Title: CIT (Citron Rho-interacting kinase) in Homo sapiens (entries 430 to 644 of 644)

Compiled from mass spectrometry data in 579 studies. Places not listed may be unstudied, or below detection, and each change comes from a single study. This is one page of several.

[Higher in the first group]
- human U251 glioblastoma cells; 10 µM ALGERNON (72 h) vs untreated: 3.5x (n=3)
- human U-2 OS osteosarcoma cells; CPSF6 knockdown vs non-silencing control, both at 32 °C: 7.5x (n=4)
- human U-2 OS osteosarcoma cells; 32 °C vs 37 °C in CPSF6 knockdown cells: 11x (n=4)

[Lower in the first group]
- human 1BR3-hTERT immortalized fibroblasts; 6 Gy irradiation (48 h) vs untreated, in PBRM1 knockout cells: 1.6x (n=2)
- human A375 melanoma cells; riboflavin-deficient vs 1 µM riboflavin medium, 144 h: 2.5x (n=5)
- human A549 cells; influenza A virus infection (18 h) vs mock: 1.6x (n=3)
- human A549 lung carcinoma cells; cisplatin vs dimethylformamide vehicle: 1.5x (n=5)
- human A549-ACE2 cells; tubercidin vs DMSO, SARS-CoV infected: 3.8x (n=4)
- human A549-ACE2 cells; tubercidin vs DMSO, SARS-CoV-2 infected: 4.3x (n=4)
- differentiated polarized monolayers of human ARPE-19 cells; LPS (24 h) vs untreated: 1.5x (n=3)
- human ASC/TERT1 adipose-derived mesenchymal stem cells carrying a control shRNA vector; osteogenic induction for 14 days vs growth medium (day 0), control shRNA cells: 2.7x (n=3)
- purified blood neutrophil granulocytes from humans; chronic granulomatous disease vs healthy: 2.2x (n=5)
- human BT474 breast cancer cells; 20 µM E2 vs untreated: 1.6x (n=4)
- human cerebral organoids derived from stem cells; day 25 vs day 0 of differentiation: 1.6x (n=4)
- human cerebral organoids derived from stem cells; day 43 vs day 0 of differentiation: 1.6x (n=4)
- human cerebral organoids derived from stem cells; day 70 vs day 0 of differentiation: 2x (n=4)
- human cerebral organoids derived from stem cells; day 120 vs day 0 of differentiation: 2.1x (n=4)
- 10-week cortical organoids differentiated from human induced pluripotent stem cells vs human induced pluripotent stem cells (UCLiOO017-A-1 line); cortical organoids (IDMA medium) vs undifferentiated iPSCs: 64x (n=3)
- cultured human cancer cells carrying mutant p53 R273H; p53 and p62 double knockdown vs control shRNA: 1.7x (n=2)
- cultured human cells; covalent PIN1 inhibitor CL41 vs DMSO: 1.4x (n=2)
- cultured human cells; FBL knockdown vs scrambled control, 96 h: 1.6x (n=3)
- human neural stem cells differentiated in culture for 14 days vs human neural stem cells in culture; 14 days of differentiation (PBS) vs undifferentiated: 1.5x (n=3)
- embryoid bodies differentiated from human HS980 embryonic stem cells vs human HS980 embryonic stem cells; embryoid body differentiation vs undifferentiated stem cells: 1.3x (n=3)
- patient-derived GNS166 glioma stem cells cultured as adherent neural stem cell cultures; 5 µM FRB44 vs untreated: 2.1x (n=4)
- patient-derived GNS166 glioma stem cells cultured as adherent neural stem cell cultures; 5 µM FRB56 vs untreated: 2.2x (n=4)
- human GSC456 glioblastoma stem cells; YRDC knockdown vs control knockdown, both in high threonine medium: 1.6x (n=4)
- human HAP1 cells; NAA35 knockout vs wild type: 7.6x (n=4)
- human HCC827 lung adenocarcinoma cells; gefitinib-resistant HCC827/GR vs parental HCC827: 3.2x (n=3)
- human HCCLM3 hepatocellular carcinoma cells; TGFB1 (10 ng/mL, 48 h) vs untreated: 1.8x (n=3)
- human HCT116 cells with auxin-inducible degron-tagged UPF1; auxin-induced UPF1 depletion (24 h) vs DMSO: 1.8x (n=4)
- human HCT116 cells; indisulam (24 h) vs DMSO: 2.4x (n=6)
- human HEK293T cells; cysteine-free medium vs complete medium (24 h): 2.3x (n=4)
- human HMC3 microglial cells; narciclasine (24 h) vs DMSO: 2.5x (n=3)
- human HMC3 microglial cells; Torin2 (24 h) vs DMSO: 2.2x (n=3)
- human Hs578T breast cancer cells; CD44 siRNA knockdown vs control: 1.4x (n=3)
- human HT-1080 fibrosarcoma cells; RSL3 vs vehicle (DMSO): 1.4x (n=3)
- human HT29 colorectal cancer cells; PHD2 and GSTP1 double knockout vs control: 1.8x (n=3)
- human hTERT RPE-1 retinal pigment epithelial cells; ionizing radiation-induced senescence vs proliferating cells: 6.7x (n=4)
- NP-40-insoluble fraction of human IMR90 lung fibroblasts; replicative senescent vs proliferative: 3.8x (n=4)
- NP-40-insoluble fraction of human IMR90 lung fibroblasts; replicative senescent vs proliferative, both ATP-supplemented: 3.9x (n=4)
- NP-40-soluble fraction of human IMR90 lung fibroblasts; replicative senescent vs proliferative: quantified only in Proliferative (n=4)
- NP-40-soluble fraction of human IMR90 lung fibroblasts; replicative senescent vs proliferative, both ATP-supplemented: quantified only in Proliferative ATP (n=4)
- total lysate of human IMR90 lung fibroblasts; replicative senescent vs proliferative: 3.1x (n=4)
- proliferative early-passage human IMR90 lung fibroblasts; Inflachromene (5 days) vs untreated: quantified only in untreated (n=3)
- proliferative early-passage human IMR90 lung fibroblasts; DMAG-17 (3 days) vs untreated: 1.9x (n=3)
- proliferative early-passage human IMR90 lung fibroblasts; serum starvation (0.01% FBS, 1 day) vs complete medium: 9.1x (n=3)
- proliferative early-passage human IMR90 lung fibroblasts; hydrogen peroxide (2 h, lysed 24 h later) vs untreated: 2.8x (n=3)
- human IMR90 lung fibroblasts; replicative senescent vs proliferative cells: 1.7x (n=4)
- human IMR90 lung fibroblasts; replicative senescence vs proliferative cells: 2.7x (n=4)
- human IMR90 lung fibroblasts; replicative senescence vs proliferative: 1.9x (n=4)
- human IMR90 lung fibroblasts; replicative senescence vs proliferative, both treated with 8 uM Bortezomib for 4 h: 1.8x (n=4)
- induced hepatocytes differentiated from human iPSCs in culture vs human induced pluripotent stem cells; induced hepatocytes vs iPSCs, both control: quantified only in iPSC control (n=5)
- human hiPSC-derived Ngn2-induced neurons vs human hiPSCs; Ngn2-induced neurons (18 days) vs hiPSCs: 3.5x (n=2)
- H9 human embryonic stem cells differentiating into induced neurons by NGN2 induction; day 4 vs day 0 of neuronal differentiation: 1.7x (n=2)
- H9 human embryonic stem cells differentiating into induced neurons by NGN2 induction; day 6 vs day 0 of neuronal differentiation: 1.5x (n=2)
- H9 human embryonic stem cells differentiating into induced neurons by NGN2 induction; day 8 vs day 0 of neuronal differentiation: 1.8x (n=2)
- H9 human embryonic stem cells differentiating into induced neurons by NGN2 induction; day 10 vs day 0 of neuronal differentiation: 1.7x (n=2)
- H9 human embryonic stem cells differentiating into induced neurons by NGN2 induction; day 12 vs day 0 of neuronal differentiation: 1.9x (n=2)
- human iPSC-derived cells carrying doxycycline-inducible NGN2, cultured feeder-free; day 14 of neuronal induction vs undifferentiated iPSCs: 3.2x (n=3)
- human iPSC-derived cardiomyocytes; day 60 vs day 5 of maturation, wild type: 6x (n=3)
- human iPSC-derived cardiomyocytes; day 60 vs day 5 of maturation, cTnC D65A mutant: 15x (n=3)
- human induced pluripotent stem cells differentiated into keratinocytes in culture; day 17 of differentiation vs day 0: 3.4x (n=5)
- human KOLF2.1J iPSCs differentiated into neurons in culture; day 14 of neuronal differentiation vs undifferentiated iPSCs: 5.1x (n=5)
- human KOLF2.1J iPSCs differentiated into neurons in culture; day 21 of neuronal differentiation vs undifferentiated iPSCs: 4.5x (n=5)
- human KOLF2.1J iPSCs differentiated into neurons in culture; day 28 of neuronal differentiation vs undifferentiated iPSCs: 2.5x (n=5)
- human NGN3-inducible iPSC-derived neurons (NGN3m line) differentiated in culture; day 5 vs day 0 of doxycycline-induced NGN3 differentiation: quantified only in Day 0 (n=3)
- human NGN3-inducible iPSC-derived neurons (NGN3m line) differentiated in culture; day 5 vs day 3 of doxycycline-induced NGN3 differentiation: quantified only in Day 3 (n=3)
- human Ff-I01 iPSCs differentiated into hepatocyte-like cells in 2D culture; day 4 of differentiation vs day 0 iPSCs: 3.6x (n=2)
- human Ff-I01 iPSCs differentiated into hepatocyte-like cells in 2D culture; day 7 of differentiation vs day 0 iPSCs: 2.6x (n=3)
- human Ff-I01 iPSCs differentiated into hepatocyte-like cells in 2D culture; day 9 of differentiation vs day 0 iPSCs: 2.1x (n=3)
- human Ff-I01 iPSCs differentiated into hepatocyte-like cells in 2D culture; day 11 of differentiation vs day 0 iPSCs: 2.8x (n=3); this study has 3 more such comparisons
- human jejunal enteroids derived from adult stem cells; apical-out suspension culture vs Matrigel culture, both in differentiation medium for 6 days: quantified only in Matrigel enteroids (n=4)
- human K029A melanoma cells; chronic BRAF-inhibitor resistant vs parental, both DMSO-treated: 2x (n=3)
- immortalized human KM155C25 skeletal muscle satellite cells; differentiation day 1 (24 h) vs proliferating myoblasts (day -1): 1.7x (n=3)
- immortalized human KM155C25 skeletal muscle satellite cells; differentiation day 2 (48 h) vs proliferating myoblasts (day -1): 2.6x (n=3)
- immortalized human KM155C25 skeletal muscle satellite cells; differentiation day 3 (72 h) vs proliferating myoblasts (day -1): 3x (n=3)
- immortalized human KM155C25 skeletal muscle satellite cells; differentiation day 4 (96 h) vs proliferating myoblasts (day -1): 2.9x (n=3)
- RNA-crosslinked protein interphase (OOPS) from human KU812 cells; RUNX1 depletion vs control: 2.2x (n=3)
- human LNCaP cells grown in charcoal-stripped serum medium; 10 nM R1881 vs ethanol vehicle: 2.6x (n=3)
- human LNCaP cells; compound T (48 h) vs DMSO: 2.5x (n=3)
- soluble nuclear fraction of human MB135 myoblasts with inducible PABPN1 Ala16; doxycycline-induced expanded PABPN1 (Ala16) vs vehicle: 2.3x (n=3)
- human MCF7 breast cancer cells; STARD7 shRNA knockdown vs control shRNA: 2.8x (n=3)
- human MDA-MB-231 triple-negative breast cancer cells; cisplatin-resistant vs cisplatin-sensitive: 1.7x (n=3)
- human MDA-MB-231 breast cancer cells; palbociclib (7 days) vs DMSO, in serum-containing medium: 2.1x (n=2)
- human MDA-MB-231 breast cancer cells; palbociclib (7 days) vs DMSO, serum-free medium for the last 24 h: 2.2x (n=3)
- Mel-167 circulating melanoma tumor cell line with doxycycline-inducible CTTN shRNA; doxycycline-induced CTTN knockdown vs uninduced: 2.7x (n=3)
- human MIA PaCa-2 pancreatic cancer cells; JPH203 vs untreated: 1.3x (n=3)
- human MM.1S multiple myeloma cells; palbociclib (24 h) vs DMSO: 1.6x (n=2)
- extracellular vesicles secreted by human MOLM-14 acute myeloid leukemia cells; 100 nM crenolanib vs DMSO control: 3.3x (n=3)
- extracellular vesicles secreted by human MOLM-14 acute myeloid leukemia cells; 10 nM crenolanib plus 50 nM HPI-1 vs DMSO control: 2.4x (n=3)
- chromatin-enriched fraction of human H9 naive pluripotent stem cells; DNMT3L knockout vs wild type: 1.6x (n=3)
- human NCI-H1944 lung adenocarcinoma cells; IFN-γ (48 h) vs no IFN-γ, both with PTP4A1 siRNA: 1.4x (n=3)
- human OMM2.5 uveal melanoma cells expressing Cas9 with a doxycycline-inducible CDS2 sgRNA; doxycycline-induced CDS2 knockout vs DMSO vehicle: 1.8x (n=3)
- human PANC-1 pancreatic cancer cells; RMC-7977 (24 h) vs DMSO: 1.5x (n=3)
- human PANC-1 pancreatic cancer cells; RMC-7977 (168 h) vs DMSO: 1.9x (n=3)
- human PC3 cells; compound T (48 h) vs DMSO: 2.9x (n=3)
- human PC-3 prostate cancer cells; β-boswellic acid (50 µM, 48 h) vs untreated: 7.6x (n=3)
- patient-derived organoids from metastatic prostate cancer (line B110L); olaparib plus abiraterone vs olaparib alone (24 h): 1.5x (n=2)
- human RC-K8 lymphoma cell clones; ZNF217 knockout vs wild type: 1.4x (n=4)
- human ReNcell neural stem cells differentiated into neurons; day 3 vs day 0 of neuronal induction, 2D culture: 5.9x (n=2)
- human ReNcell neural stem cells differentiated into neurons; day 8 vs day 0 of neuronal induction, 2D culture: 6.5x (n=2)
- human ReNcell neural stem cells differentiated into neurons; day 18 vs day 0 of neuronal induction, 2D culture: 3.4x (n=2)
- human SH-SY5Y neuroblastoma cells; differentiation for 10 days vs undifferentiated, wild type: 8.7x (n=3)
- human SKBR3 cells; 10-fold excess cysteine vs complete medium (24 h): 2.1x (n=3)
- human SW1222 colorectal cancer cells; hypoxia vs normoxia, both at pH 6.4: 1.8x (n=3)
- human SW1222 colorectal cancer cells; acidic pH 6.4 vs pH 7.4, both in hypoxia: 1.6x (n=3)
- human SW620 colorectal adenocarcinoma cells; Pladienolide B (1.5 nM, 48 h) vs untreated: 1.5x (n=3)
- intact dorsal forebrain-enriched telencephalic organoids grown from human H9 embryonic stem cells; day 90 vs day 60: 1.4x (n=3)
- laser-microdissected grey matter of temporal cortex from human post-mortem brain; semantic dementia vs non-demented controls: 1.6x (n=22)
- human THP-1 cells; Semliki Forest virus infection vs mock: 2.2x (n=4)
- extracellular vesicles from human U266 multiple myeloma cells vs extracellular vesicles from human MM.1s multiple myeloma cells; U266 EVs vs MM.1s EVs: 9.7x (n=3)
- human U2OS osteosarcoma cells; Nutlin-3a (24 h) vs DMSO, in parental cells: 2.6x (n=10)
- human U2OS osteosarcoma cells; Nutlin-3a (24 h) vs DMSO, in RFX7 knock-out cells: 3x (n=10)
- chromatin fraction of human U2OS cells; H2O2 (60 min) vs untreated: 1.6x (n=4)
- human VL-17A cells (HepG2 derivative overexpressing alcohol dehydrogenase and CYP2E1); 100 mM ethanol for 48 h vs untreated: 2.1x (n=5)
- human WI-38 fibroblast cells; aging vs control: 6.6x

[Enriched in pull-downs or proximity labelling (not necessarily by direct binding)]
- anti-FLAG pull-downs from human HCT116 colon cancer cells; FLAG-MAPK1 pull-down vs empty vector pull-down: 35x (n=6)
- anti-FLAG pull-downs from human Flp-In T-REx HEK293 cells inducibly expressing V5-FLAG-tagged GCase or empty vector; wild-type GCase pull-down vs empty vector control: quantified only in WT GCase (n=2)
- anti-FLAG pull-downs from human Flp-In T-REx HEK293 cells inducibly expressing V5-FLAG-tagged GCase or empty vector; E326K GCase pull-down vs empty vector control: quantified only in E326K GCase (n=2)
- anti-FLAG pull-downs from human Flp-In T-REx HEK293 cells inducibly expressing V5-FLAG-tagged GCase or empty vector; L444P GCase pull-down vs empty vector control: quantified only in L444P GCase (n=2)
- endogenous immunopurifications from human HEK293A cells; YAP1 antibody IP in parental cells vs YAP1 antibody IP in YAP1 knockout cells: quantified only in YAP1 IP (n=3)
- endogenous immunoprecipitations from human HEK293T cells; SETD1A IP vs IgG control IP: quantified only in SETD1A IP (n=3)
- human 293T cells; organic solvent extraction followed by Ti4+-IMAC capture vs total cell lysate: quantified only in Ti4+-IMAC capture (n=3)
- centrosome-bait immunoprecipitates from iPSC-derived human neural stem cells (day 15); CEP63 pull-down vs no-antibody control, DMSO-treated: quantified only in CEP63 DMSO (n=4)
- streptavidin pull-downs with biotinylated monobodies from human K562 cell lysate; AS25 monobody pull-down vs HA4 Y87A control monobody pull-down: quantified only in AS25 (n=3)
- streptavidin BioID pull-downs from human LX-2 hepatic stellate cells; BirA-YAP pull-down vs BirA empty: 8.4x (n=3)
- E6 co-immunoprecipitations from human normal oral keratinocytes; HPV16 E6 co-immunoprecipitation vs empty vector control: 2.1x (n=4)
- E7 co-immunoprecipitates from human normal oral keratinocytes transduced with HPV16 E7 or empty vector; HPV16 E7 IP vs empty-vector IP: 2.1x (n=3)
- streptavidin pull-downs of biotinylated proteins from human RPE1 cells stably expressing mCherry-p62; miniTurbo-mCherry-p62 proximity labelling vs mCherry-p62 without miniTurbo: 5.8x (n=4)
- streptavidin pull-downs from human U2OS Flp-In T-REx cells expressing TurboID fusions, induced with tetracycline for 24 h; TurboID-Δ133p53α pull-down vs TurboID alone: 2.9x (n=3)
- streptavidin pull-downs from human U2OS Flp-In T-REx cells expressing TurboID fusions, induced with tetracycline for 24 h; TurboID-Δ40p53α pull-down vs TurboID alone: 5.3x (n=3)
- anti-Cav-1 pull-downs from human XG-21 myeloma cells vs anti-IgG isotype control pull-downs from human XG-21 myeloma cells; Cav-1 pull-down vs IgG isotype control pull-down: quantified only in Cav-1 IP (n=5)

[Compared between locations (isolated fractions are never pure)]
- Homo sapiens A549 cells; late vs early endosomes, infected without amphotericin B: 2.4x lower (n=3)
- Homo sapiens; immortalized HCMEC/D3 cells vs primary HBMVEC: 2.1x higher (n=3)
- Homo sapiens HEK293F cells; nuclear fraction vs cytoplasmic fraction: 3.5x higher (n=4)
- human HEK293T cells expressing cleavable epitope-tagged REEP5; microsomes vs cell lysate: 1.7x lower (n=3)
- human HEK293T cells expressing cleavable epitope-tagged SEC61b; microsomes vs cell lysate: 1.5x lower (n=3)
- Homo sapiens; HepG2 cells vs PH5CH hepatocytes: 7.2x lower (n=3)
- Homo sapiens; HUVECs vs iPSCs: 4.7x lower (n=3)
- extracellular vesicles from conditioned medium of human Jurkat cells; 30,000 g pellet vs 10,000 g pellet: 2.3x lower (n=3)
- extracellular vesicles from conditioned medium of human Jurkat cells; 100,000 g pellet vs 10,000 g pellet: 15x lower (n=3)
- extracellular vesicles from human MDA-MB-231 breast cancer cells; MoVes vs small EVs: 5.6x higher (n=3)
- human neural stem cells; nucleus vs whole cell input: 1.7x higher (n=4)
- human neural stem cells; nucleus vs cytosol: 1.5x higher (n=4)
- Homo sapiens; RKO cells vs iPSCs: 1.5x lower (n=3)
- human SW480 colorectal cancer cells; small membrane-bound remnants vs cell lysate: 550x higher (n=3)
- human SW620 colorectal cancer cells; small membrane-bound remnants vs cell lysate: 1100x higher (n=3)

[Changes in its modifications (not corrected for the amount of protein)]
- S1328 phosphorylation (O14578): human ML-1 cells; 10% serum (10 min) vs untreated: 27x lower (n=4)
- S1331 phosphorylation (O14578): human HaCaT cells; 10% serum (10 min) vs untreated: 9.2x higher (n=4)
- S1343 phosphorylation (O14578): human cardiac myocytes (HCM) in culture; 10% serum (10 min) vs untreated: 14x lower (n=4)
- S1343 phosphorylation (O14578): human ML-1 cells; 10% serum (10 min) vs untreated: 1.9x higher (n=4)
- S1343 phosphorylation (O14578): human PANC-1 pancreatic carcinoma cells; vvDD-IL2 vaccinia virus infection vs mock: 1.9x lower (n=4)
- S1343 phosphorylation (O14578): human pancreatic ductal adenocarcinoma cells; copanlisib (24 h) vs vehicle control (24 h): 1.6x lower (n=3)
- S1343 phosphorylation (O14578): human retinal pigment epithelial cells; USP7 inhibitor (2 h) vs untreated: 2.1x higher (n=3)
- S1343 phosphorylation (O14578): human retinal pigment epithelial cells; USP7 inhibitor (4 h) vs untreated: 2x higher (n=2)
- S1343 phosphorylation (O14578): human retinal pigment epithelial cells; okadaic acid vs untreated: 2x higher (n=3)
- S140 phosphorylation (O14578): human BT-474 cells; 10% serum (10 min) vs untreated: 22x higher (n=4)
- S1432 phosphorylation (O14578): human BL-2 Burkitt lymphoma cells; 30 min anti-IgM stimulation vs unstimulated, both with DMSO solvent: 1.4x higher (n=2)
- S1432 phosphorylation (O14578): human cardiac myocytes (HCM) in culture; 10% serum (10 min) vs untreated: 2x higher (n=4)
- S1432 phosphorylation (O14578): human DLD-1 cells; 10% serum (10 min) vs untreated: 1.6x higher (n=4)
- S1432 phosphorylation (O14578): human retinal pigment epithelial cells; okadaic acid vs untreated: 1.7x higher (n=3)
- S1432 phosphorylation (O14578): human RPE-1 retinal pigment epithelial cells; DYRK1A(WT)-SFB overexpression vs parental: 1.5x lower (n=4)
- S1432 phosphorylation (O14578): human RPE-1 retinal pigment epithelial cells; kinase-dead DYRK1A(K188R)-SFB vs wild-type DYRK1A-SFB overexpression: 1.6x higher (n=4)
- S1432 phosphorylation (O14578): human pluripotent stem cells differentiating into cerebral organoids; 8 days vs 0 min of differentiation: 1.4x lower (n=4)
- S1432 phosphorylation (O14578): human SW-480 colorectal adenocarcinoma cells; LB-100 (4 µM, 12 h) vs untreated: 2.3x higher (n=4)
- S1582 phosphorylation (O14578): human RPE-1 retinal pigment epithelial cells; DYRK1A(WT)-SFB overexpression vs parental: 2.7x lower (n=4)
- S1582 phosphorylation (O14578): human RPE-1 retinal pigment epithelial cells; kinase-dead DYRK1A(K188R)-SFB vs wild-type DYRK1A-SFB overexpression: 2.6x higher (n=4)
- S1920 phosphorylation (O14578): human pluripotent stem cells differentiating into cerebral organoids; 1 day vs 0 min of differentiation: 1.4x higher (n=4)
- S1920 phosphorylation (O14578): human pluripotent stem cells differentiating into cerebral organoids; 8 days vs 0 min of differentiation: 1.6x lower (n=4)
- S1939 phosphorylation (O14578): human RPE-1 retinal pigment epithelial cells; DYRK1A(WT)-SFB overexpression vs parental: 2x lower (n=4)
- S1939 phosphorylation (O14578): human RPE-1 retinal pigment epithelial cells; kinase-dead DYRK1A(K188R)-SFB vs wild-type DYRK1A-SFB overexpression: 1.9x higher (n=4)
- S1940 phosphorylation (O14578): human A549 cells; HBSS starvation (1 h) vs fed DMEM: 1.7x lower (n=6)
- S1940 phosphorylation (O14578): human cardiac myocytes (HCM) in culture; 10% serum (10 min) vs untreated: 1.8x lower (n=4)
- S1940 phosphorylation (O14578): human OVCAR5 ovarian cancer cells; cisplatin for 24 h vs untreated, V5-CT45 cells: 1.8x higher (n=4)
- S1940 phosphorylation (O14578): human OVCAR-8 ovarian cancer cells; brigatinib (2.5 µM, 24 h) vs untreated: 1.4x lower (n=3)
- S1940 phosphorylation (O14578): human SW-480 colorectal adenocarcinoma cells; LB-100 (4 µM, 12 h) vs untreated: 1.8x higher (n=4)
- S1971 phosphorylation (O14578): human DLD-1 cells; 10% serum (10 min) vs untreated: 1.7x lower (n=4)
- S1971 phosphorylation (O14578): human HepG2 cells; 10% serum (10 min) vs untreated: 77x lower (n=4)
- S1971 phosphorylation (O14578): human Jurkat T cells; activation for 6 h vs unstimulated: 2x lower (n=3)
- S1971 phosphorylation (O14578): human pluripotent stem cells differentiating into cerebral organoids; 8 days vs 0 min of differentiation: 1.3x lower (n=4)
- S1971 phosphorylation (O14578): human SW837 colorectal cancer cells; MRTX1257 (72 h) vs DMSO: 1.4x lower (n=4)
- S1971 phosphorylation (O14578): human U251 glioblastoma cells; 10 µM ALGERNON (72 h) vs untreated: 1.7x higher (n=4)
- S1993 phosphorylation (O14578): human BL-2 Burkitt lymphoma cells; 30 min anti-IgM stimulation vs unstimulated, both with DMSO solvent: 1.5x lower (n=2)
- S1993 phosphorylation (O14578): human RPE1 epithelial cells; DYRK1B-SFB overexpression (doxycycline, 36 h) vs DYRK1B control line: 1.9x lower (n=2)
- S2026 phosphorylation (O14578): human RPE-1 retinal pigment epithelial cells; DYRK1A(WT)-SFB overexpression vs parental: 3.2x lower (n=4)
- S2026 phosphorylation (O14578): human RPE-1 retinal pigment epithelial cells; kinase-dead DYRK1A(K188R)-SFB vs wild-type DYRK1A-SFB overexpression: 2.6x higher (n=4)
- S433 phosphorylation (O14578): human ACHN kidney cancer cells with RICTOR shRNA vs human ACHN kidney cancer cells with scrambled shRNA; RICTOR shRNA vs scrambled shRNA, both after ionizing irradiation: 3.9x lower (n=4)
- S433 phosphorylation (O14578): human PANC-1 pancreatic carcinoma cells; vvDD-IL2 vaccinia virus infection vs mock: 1.3x lower (n=4)
- S433 phosphorylation (O14578): human retinal pigment epithelial cells; okadaic acid vs untreated: 2x higher (n=3)
- S440 phosphorylation (O14578): FACS-sorted erythroid cells from in vitro differentiation of human CD34+ hematopoietic stem and progenitor cells; orthochromatic stage vs polychromatophilic stage: 3.5x lower (n=4)
- S440 phosphorylation (O14578): human NCI-H358 lung cancer cells; MRTX1257 (24 h) vs DMSO: 1.5x lower (n=4)
- S440 phosphorylation (O14578): human HCT116 cells; Salmonella infection (30 min) vs uninfected: 2.4x lower (n=3)
- S440 phosphorylation (O14578): human MIA PaCa-2 pancreatic cancer cells; MRTX1257 (24 h) vs DMSO: 1.8x lower (n=4)
- S440 phosphorylation (O14578): human OVCAR5 ovarian cancer cells; cisplatin for 24 h vs untreated, V5-CT45 cells: 5.5x lower (n=4)
- S440 phosphorylation (O14578): human PANC-1 pancreatic carcinoma cells; vvDD-IL2 vaccinia virus infection vs mock: 1.4x lower (n=4)
- S440 phosphorylation (O14578): human retinal pigment epithelial cells; okadaic acid vs untreated: 1.7x higher (n=3)
- S440 phosphorylation (O14578): human RPE1 epithelial cells; DYRK1B-SFB overexpression (doxycycline, 36 h) vs DYRK1B control line: 11x lower (n=2)
- S440 phosphorylation (O14578): human RPE-1 retinal pigment epithelial cells; DYRK1A(WT)-SFB overexpression vs parental: 3.3x lower (n=4)
- S440 phosphorylation (O14578): human RPE-1 retinal pigment epithelial cells; kinase-dead DYRK1A(K188R)-SFB vs wild-type DYRK1A-SFB overexpression: 3.4x higher (n=4)
- S440 phosphorylation (O14578): human SW837 colorectal cancer cells; MRTX1257 (72 h) vs DMSO: 1.6x lower (n=4)
- S480 phosphorylation (O14578): human cardiac myocytes (HCM) in culture; 10% serum (10 min) vs untreated: 2.6x lower (n=4)
- S480 phosphorylation (O14578): human NCI-H358 lung cancer cells; MRTX1257 (24 h) vs DMSO: 1.5x lower (n=4)
- S480 phosphorylation (O14578): human hepatocellular carcinoma cells, phosphopeptide-enriched; glucagon vs vehicle: 5x higher (n=4)
- S480 phosphorylation (O14578): human ML-1 cells; 10% serum (10 min) vs untreated: 1.6x lower (n=4)
- S480 phosphorylation (O14578): human RC-K8 lymphoma cell clones; ZNF217 knockout vs wild type: 2.2x lower (n=4)
- S480 phosphorylation (O14578): human retinal pigment epithelial cells; okadaic acid vs untreated: 1.5x higher (n=3)
- S480 phosphorylation (O14578): human RPE-1 retinal pigment epithelial cells; DYRK1A(WT)-SFB overexpression vs parental: 2.5x lower (n=4)
- S480 phosphorylation (O14578): human SW-480 colorectal adenocarcinoma cells; LB-100 (4 µM, 12 h) vs untreated: 2x higher (n=4)
- S582 phosphorylation (O14578): human RPE1 epithelial cells; DYRK1B-SFB overexpression (doxycycline, 36 h) vs DYRK1B control line: 1.4x lower (n=2)
- S582 phosphorylation (O14578): human pluripotent stem cells differentiating into cerebral organoids; 4 days vs 0 min of differentiation: 1.5x lower (n=4)
- S582 phosphorylation (O14578): human pluripotent stem cells differentiating into cerebral organoids; 8 days vs 0 min of differentiation: 1.7x lower (n=4)
- S582 phosphorylation (O14578): human SW-480 colorectal adenocarcinoma cells; LB-100 (4 µM, 12 h) vs untreated: 1.9x lower (n=4)
- T1306 phosphorylation (O14578): human pluripotent stem cells differentiating into cerebral organoids; 4 days vs 0 min of differentiation: 1.3x lower (n=4)
- T1306 phosphorylation (O14578): human pluripotent stem cells differentiating into cerebral organoids; 8 days vs 0 min of differentiation: 1.6x lower (n=4)
- T1345 phosphorylation (O14578): human HaCaT cells; 10% serum (10 min) vs untreated: 16x lower (n=4)